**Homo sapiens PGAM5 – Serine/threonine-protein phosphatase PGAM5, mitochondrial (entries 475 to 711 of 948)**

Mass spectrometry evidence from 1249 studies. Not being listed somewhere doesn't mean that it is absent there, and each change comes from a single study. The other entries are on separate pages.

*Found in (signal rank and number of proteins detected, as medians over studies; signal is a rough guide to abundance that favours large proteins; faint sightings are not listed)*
- SNU-C5 cells; rank 2100 of 8000 (1 study)
- 451Lu cells; rank 1500 of 4000 (1 study)
- A549 cells (Homo sapiens with Simian adenovirus Y25 with Severe acute respiratory syndrome coronavirus 2); rank 1900 of 6400 (1 study)
- pancreatic stroma; rank 1100 of 2000 (1 study)
- RC-K8 cells; rank 2100 of 7800 (1 study)
- adipose tissue mast cells; rank 1300 of 3000 (1 study)
- trophectoderm stem cells; rank 1300 of 3000 (1 study)
- HFF-1 cells; rank 1800 of 5400 (3 studies, 1100 to 2200)
- midbrain organoids; rank 1900 of 6300 (1 study)
- A549 cells (Homo sapiens with Severe acute respiratory syndrome coronavirus 2); rank 1500 of 4100 (4 studies, 1400 to 1800)
- premotor cortex; rank 1500 of 3700 (1 study)
- COR-L24 cells; rank 2200 of 8500 (1 study)
- MEL202 R625G-DEG cells; rank 2200 of 7900 (1 study)
- dermal lymphatic endothelial cells; rank 1700 of 4600 (1 study)
- intestinal organoid monolayers (Homo sapiens with microbial community); rank 1900 of 6300 (1 study)
- monocyte-derived macrophages; rank 1900 of 5700 (7 studies, 1000 to 2400)
- honeycomb cyst airway; rank 1500 of 3500 (1 study)
- cortical organoids; rank 1700 of 4900 (4 studies, 1000 to 3100)
- brain; rank 1700 of 4700 (5 studies, 740 to 2500)
- peripheral blood leukocytes; rank 1600 of 4100 (1 study)
- lung tumor; rank 1800 of 5100 (4 studies, 1500 to 2300)
- pancreatic islets; rank 1900 of 5800 (2 studies, 1200 to 2600)
- dentate gyrus; rank 1700 of 4900 (1 study)
- UMRC-2 cells; rank 1200 of 2400 (1 study)
- lung; rank 1800 of 5300 (6 studies, 1100 to 2700)
- H4 cells; rank 1800 of 5100 (1 study)
- KBM-7 cells; rank 2200 of 7500 (1 study)
- IMR-32 cells; rank 1400 of 3200 (1 study)
- iPSC-derived neurons; rank 2000 of 6800 (6 studies, 780 to 2800)
- endothelial cells; rank 1300 of 2700 (2 studies, 690 to 1900)
- ABC-1 cells; rank 1400 of 3300 (1 study)
- iPSC-derived astrocytes; rank 2100 of 6800 (4 studies, 1200 to 2500)
- kidney tubulointerstitium; rank 2100 of 6800 (1 study)
- heart left ventricle; rank 2100 of 6800 (2 studies, 1700 to 2400)
- colon; rank 1700 of 4400 (6 studies, 800 to 2200)
- cortical plate; rank 1300 of 2600 (1 study)
- kidney; rank 1600 of 4200 (4 studies, 1300 to 1700)
- HepaRG cells; rank 1200 of 2200 (3 studies, 1000 to 1400)
- substantia nigra; rank 1800 of 5000 (2 studies, 1600 to 2000)
- C-28/I2 cells; rank 1600 of 3800 (1 study)
- craniopharyngioma; rank 1900 of 5300 (1 study)
- SGBS preadipocytes; rank 1300 of 2600 (1 study)
- chronic lymphocytic leukemia cells; rank 1600 of 3800 (3 studies, 1000 to 1600)
- cultured adipocytes; rank 2000 of 6000 (1 study)
- osteoblasts; rank 2200 of 7100 (1 study)
- OCI cells; rank 1400 of 2900 (1 study)
- hippocampal graft (Homo sapiens with Mus musculus); rank 2300 of 7600 (1 study)
- epidermal keratinocytes; rank 1500 of 3400 (2 studies, 920 to 2100)
- SNU-387 cells; rank 2100 of 6300 (2 studies, 1400 to 2700)
- mesangial cells; rank 2100 of 6800 (1 study)
- H226 cells; rank 1500 of 3100 (1 study)
- MCF7 and T47D cells; rank 2200 of 7400 (1 study)
- macrophages; rank 1600 of 3600 (2 studies, 1100 to 2100)
- CFPAC-1 cells; rank 1200 of 2200 (2 studies, 1200 to 1300)
- PeTa cells; rank 1600 of 3700 (1 study)
- iPSC-derived neural cells; rank 2400 of 8300 (1 study)
- low-density neutrophils; rank 1500 of 3200 (1 study)
- iPSC-derived myoblasts; rank 2000 of 5700 (1 study)
- distal colon; rank 1000 of 1600 (1 study)
- pericytes (Homo sapiens with Severe acute respiratory syndrome coronavirus 2); rank 2100 of 6500 (1 study)
- proximal colon; rank 1000 of 1600 (1 study)
- pericytes (Homo sapiens with Human immunodeficiency virus 1 with Severe acute respiratory syndrome coronavirus 2); rank 2100 of 6500 (1 study)
- meibomian gland carcinoma cells; rank 1600 of 3800 (1 study)
- activated CD4+ T cells; rank 1600 of 3400 (1 study)
- prostate tumor xenograft; rank 1000 of 1500 (1 study)
- temporal cortex; rank 1800 of 4800 (2 studies, 1100 to 2600)
- fibroblastic foci; rank 1400 of 2700 (1 study)
- Capan-2 cells; rank 1300 of 2400 (3 studies, 1200 to 1700)
- Hs 766T cells; rank 1400 of 2700 (1 study)
- NIH:OVCAR-3 cells; rank 1900 of 4900 (1 study)
- subcutaneous adipose tissue; rank 1700 of 3900 (2 studies, 1100 to 2300)
- heart; rank 1800 of 4200 (3 studies, 1600 to 2000)
- iPSC-derived cortical neurons; rank 2000 of 5500 (2 studies, 1800 to 2200)
- fibroblasts; rank 2300 of 7000 (4 studies, 970 to 4500)
- peripheral blood leukemia cells; rank 2000 of 5600 (3 studies, 1700 to 2100)
- HLE-B3 cells; rank 1900 of 4600 (1 study)
- NCH82 cells; rank 1400 of 2600 (1 study)
- CD34+ bone marrow cells; rank 1700 of 4100 (1 study)
- THP-1 cells (Homo sapiens with Mycobacterium marinum); rank 1500 of 3100 (1 study)
- Huh-7 Lunet cells; rank 1400 of 2700 (1 study)
- RCC4 cells; rank 2200 of 6300 (1 study)
- placenta barrier model; rank 2300 of 7000 (1 study)
- olfactory mucosa; rank 1600 of 3300 (1 study)
- iPSC-derived podocytes; rank 1600 of 3400 (1 study)
- cultured breast cell line; rank 2300 of 6900 (1 study)
- NCI-H1650 cells; rank 1600 of 3300 (1 study)
- low-grade serous ovarian carcinoma cell lines; rank 2100 of 5500 (1 study)
- skull; rank 1800 of 4200 (2 studies, 1700 to 1900)
- bone marrow leukemic blasts; rank 1300 of 2200 (1 study)
- KGN cells; rank 1900 of 4600 (2 studies)
- HK-2 cells; rank 1900 of 4600 (2 studies, 1100 to 2700)
- adrenal gland; rank 2200 of 6300 (3 studies, 1800 to 3300)
- organotypic epidermis; rank 2300 of 6700 (1 study)
- synovial membrane; rank 2400 of 7000 (1 study)
- Patu-T cells; rank 1500 of 2800 (1 study)
- ovarian clear cell carcinoma cells; rank 2200 of 6100 (1 study)
- skin; rank 2000 of 4700 (5 studies, 660 to 2900)
- lymphoblastoid cells; rank 1700 of 3600 (2 studies, 1500 to 1900)
- BT12 cells; rank 1400 of 2400 (1 study)
- embryoid bodies; rank 2400 of 7200 (1 study)
- kidney cortex; rank 2000 of 4600 (2 studies, 1600 to 2300)
- colon mucosa; rank 2000 of 4600 (2 studies, 1700 to 2200)
- SeAx cells; rank 1700 of 3500 (1 study)
- exocrine pancreas; rank 2200 of 5800 (2 studies, 1600 to 2800)
- iPSC-derived midbrain dopaminergic neurons; rank 2400 of 6800 (2 studies, 1400 to 3400)
- hippocampus; rank 1900 of 4200 (3 studies, 1100 to 1900)
- alveolar type 2 epithelial cells; rank 1500 of 2600 (1 study)
- adipocytes; rank 1800 of 3700 (2 studies, 1600 to 1900)
- cancer-associated fibroblasts; rank 2400 of 6700 (2 studies, 1700 to 3000)
- EGI-1 cells; rank 2200 of 5800 (1 study)
- gingival fibroblasts (Homo sapiens with Human alphaherpesvirus 1); rank 2100 of 5200 (1 study)
- 786-O cells; rank 1400 of 2200 (1 study)
- H1975 cells; rank 1600 of 3000 (1 study)
- ARPE-19 cells; rank 2400 of 6600 (2 studies, 2300 to 2500)
- pancreas; rank 2300 of 6200 (3 studies, 1500 to 3300)
- epithelial cells; rank 1600 of 2900 (1 study)
- myotubes; rank 2100 of 4800 (1 study)
- BJ-5ta cells; rank 2400 of 6400 (1 study)
- vertebra; rank 2200 of 5700 (1 study)
- olfactory bulb; rank 1700 of 3300 (1 study)
- soleus muscle; rank 2000 of 4700 (2 studies, 1500 to 2600)
- intestinal epithelial cell monolayers; rank 2200 of 5500 (1 study)
- oral squamous cell carcinoma; rank 2000 of 4600 (1 study)
- glioblastoma stem cells; rank 1600 of 2900 (2 studies, 960 to 2300)
- peripheral blood mononuclear cells; rank 2400 of 6100 (4 studies, 1600 to 2900)
- esophagus; rank 2300 of 5800 (3 studies, 1200 to 2600)
- GSC456 glioblastoma stem cells; rank 2500 of 7000 (1 study)
- HMC3 cells; rank 2700 of 8100 (2 studies, 2600 to 2800)
- AsPC-1 cells; rank 2100 of 4600 (2 studies, 940 to 3200)
- myospheres; rank 1500 of 2500 (1 study)
- iPSC-derived retinal pigment epithelium; rank 2600 of 7600 (1 study)
- iPSC-derived neuronal cells; rank 2700 of 7600 (1 study)
- tonsil; rank 2200 of 5000 (1 study)
- hTERT RPE-1 cells; rank 2600 of 7100 (3 studies, 1600 to 3300)
- NCI-H838 cells; rank 1700 of 3100 (1 study)
- induced regulatory T cells; rank 1800 of 3500 (1 study)
- NCI-H660 cells; rank 3000 of 9500 (1 study)
- T2 cells; rank 2100 of 4700 (1 study)
- interventricular septum; rank 2300 of 5400 (1 study)
- cerebellum; rank 1900 of 3700 (2 studies, 1600 to 2200)
- skin fibroblasts; rank 2100 of 4500 (6 studies, 1300 to 5900)
- HFFF2 cells (Homo sapiens with Human betaherpesvirus 5); rank 2600 of 6800 (1 study)
- BT40 cells; rank 2100 of 4600 (1 study)
- retinal pigment epithelium; rank 2700 of 7100 (1 study)
- Purkinje cells; rank 1800 of 3400 (1 study)
- left ventricle; rank 2200 of 5000 (5 studies, 1900 to 2600)
- exocrine pancreas parenchyma; rank 1600 of 2500 (1 study)
- hTERT-BJ-5ta fibroblasts; rank 1500 of 2300 (1 study)
- HPAC cells; rank 1600 of 2400 (3 studies, 1200 to 3200)
- MM.1S cells; rank 2400 of 5600 (8 studies, middle half 1800 to 2700)
- frontal cortex; rank 2000 of 3900 (4 studies, 1800 to 2800)
- ascending colon; rank 1500 of 2300 (1 study)
- bronchoalveolar lavage fluid; rank 2200 of 4600 (1 study)
- fibroblasts (Homo sapiens with Human betaherpesvirus 5); rank 2700 of 6900 (1 study)
- TIG-3 cells; rank 2600 of 6700 (1 study)
- renal proximal tubular epithelial cells (Homo sapiens with BK polyomavirus); rank 2800 of 7500 (1 study)
- renal proximal tubular epithelial cells; rank 2800 of 7500 (1 study)
- NUGC cells; rank 1500 of 2200 (1 study)
- intermediate monocytes; rank 2100 of 4100 (1 study)
- IMR-90 cells; rank 2900 of 7500 (1 study)
- QH cells; rank 2000 of 3500 (1 study)
- 3D bone model; rank 1900 of 3300 (1 study)
- nasal mucosa; rank 2100 of 4000 (1 study)
- foreskin fibroblasts; rank 2400 of 5100 (2 studies, 1700 to 3100)
- stem cell-derived islets; rank 2300 of 4700 (1 study)
- bone marrow mesenchymal stromal cells; rank 2400 of 4800 (2 studies, 1700 to 3000)
- ventricular zone; rank 1700 of 2600 (1 study)
- pancreatic tumor; rank 3000 of 7600 (3 studies, 100 to 3400)
- memory T cells; rank 2500 of 5500 (1 study)
- CD4+CCR6+ T cells; rank 2400 of 5000 (1 study)
- epithelium overlying fibroblastic foci; rank 1700 of 2500 (1 study)
- SCaBER cells; rank 2500 of 5400 (1 study)
- meninges; rank 1700 of 2400 (1 study)
- 92-1 cells; rank 1900 of 2900 (1 study)
- iPSC-derived astrocytes (Homo sapiens with JC polyomavirus); rank 3000 of 7600 (1 study)
- white matter; rank 2100 of 3600 (3 studies, 1500 to 2500)
- pancreatic cancer cell lines; rank 2100 of 3500 (1 study)
- breast; rank 2800 of 6600 (2 studies, 1800 to 3900)
- hepatic progenitor cells; rank 2000 of 3400 (1 study)
- right atrium; rank 2500 of 5200 (2 studies, 2500 to 2600)
- nasal epithelium ALI culture; rank 2300 of 4300 (1 study)
- bone marrow stromal stem cells; rank 2100 of 3700 (1 study)
- nasal epithelium ALI culture (Homo sapiens with Severe acute respiratory syndrome coronavirus 2); rank 2300 of 4300 (1 study)
- pelvis; rank 2600 of 5400 (1 study)
- testis; rank 2700 of 5700 (1 study)
- left atrium; rank 2600 of 5300 (1 study)
- choroid plexus organoids; rank 2800 of 6300 (1 study)
- cytotrophoblast progenitor cells; rank 1900 of 2900 (1 study)
- brainstem; rank 2300 of 4000 (1 study)
- THP-1 macrophages (Homo sapiens with Vaccinia virus); rank 3000 of 7200 (1 study)
- kidney organoids; rank 2300 of 4200 (1 study)
- skeletal muscle; rank 2000 of 3200 (5 studies, 1800 to 2100)
- myoblasts; rank 2100 of 3400 (1 study)
- myoblasts (Homo sapiens with Zika virus); rank 2100 of 3300 (1 study)
- bile duct; rank 2500 of 4600 (1 study)
- HFFF-TERT fibroblasts (Homo sapiens with Human betaherpesvirus 5); rank 3200 of 7800 (1 study)
- naive T cells; rank 2700 of 5400 (1 study)
- dermal fibroblasts; rank 2800 of 5800 (6 studies, 2100 to 4100)
- monocytes; rank 2000 of 2800 (1 study)
- cardiac microtissue; rank 2100 of 3300 (1 study)
- cardiac fibroblasts; rank 2400 of 3900 (1 study)
- fibroblasts (Homo sapiens with human cytomegalovirus); rank 3100 of 6600 (1 study)
- brown adipocytes; rank 2100 of 3100 (1 study)
- coronary artery smooth muscle cells; rank 2300 of 3600 (2 studies, 2200 to 2400)
- HFFF2 cells; rank 3100 of 6700 (1 study)
- CD3+ T cells; rank 2100 of 3100 (1 study)
- JJN-3 cells; rank 3600 of 8400 (1 study)
- teratoma; rank 2300 of 3400 (1 study)
- anterior lens capsule; rank 2900 of 5500 (1 study)
- LM2 cells; rank 3400 of 7400 (1 study)
- high-grade glioma; rank 2700 of 4600 (1 study)
- MRC-5 cells; rank 2700 of 4700 (2 studies, 1900 to 3600)
- SK-MEL-239 cells; rank 2700 of 4700 (1 study)
- synovial fibroblasts; rank 3100 of 6000 (1 study)
- iPSC-derived endothelial cells; rank 3400 of 6700 (1 study)
- pelvis bone marrow; rank 3100 of 5500 (1 study)
- vertebra bone marrow; rank 3100 of 5400 (1 study)
- urothelial cells; rank 3600 of 7500 (1 study)
- monocyte-derived mature dendritic cells (Homo sapiens with Human alphaherpesvirus 2); rank 2700 of 3800 (1 study)
- NCI-H929 cells; rank 4000 of 8500 (1 study)
- urothelial cells (Homo sapiens with BK polyomavirus); rank 3800 of 7500 (1 study)
- articular chondrocytes; rank 3800 of 7200 (1 study)
- luminal progenitor cells; rank 3400 of 5800 (1 study)
- skull bone marrow; rank 2900 of 4300 (1 study)
- MRC-5 cells (Homo sapiens with Simian adenovirus Y25 with Severe acute respiratory syndrome coronavirus 2); rank 3600 of 5900 (1 study)
- blastocyst; rank 3700 of 5800 (1 study)
- metastatic pancreatic ductal adenocarcinoma tumor; rank 4200 of 7000 (1 study)
- fibroblasts (Homo sapiens with Murine respirovirus); rank 4500 of 7300 (1 study)

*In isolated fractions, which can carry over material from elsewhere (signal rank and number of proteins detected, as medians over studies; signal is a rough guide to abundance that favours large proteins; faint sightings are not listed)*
- K562 cells, mitochondria; rank 52 of 3100 (1 study)
- HCT116 cells, mitochondria; rank 46 of 1900 (2 studies, 42 to 50)
- SK-N-AS cells, plasma membrane; rank 120 of 4400 (1 study)
- HAP1 cells, mitochondria; rank 100 of 2700 (1 study)
- HEK293T cells, mitochondria; rank 100 of 2800 (3 studies, 97 to 160)
- HEK293 cells, mitochondria; rank 120 of 2900 (7 studies, 69 to 390)
- K562 cells, mitochondria insoluble fraction; rank 140 of 2700 (1 study)
- HEK293 cells, polysome fractions 9-10; rank 150 of 2900 (1 study)
- SH-SY5Y cells, mitochondria; rank 190 of 3000 (1 study)